PHB2, Prohibitin in Chlorocebus sabaeus

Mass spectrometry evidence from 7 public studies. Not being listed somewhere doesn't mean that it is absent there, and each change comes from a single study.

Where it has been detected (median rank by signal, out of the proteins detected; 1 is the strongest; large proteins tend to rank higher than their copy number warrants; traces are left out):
- COS-7 cells; rank 100 of 7900 (1 study)
- Vero E6 cells (Chlorocebus sabaeus with Severe acute respiratory syndrome coronavirus 2); rank 110 of 2900 (6 studies, 66 to 1500)
- Vero E6 cells; rank 900 of 5100 (2 studies, 130 to 1700)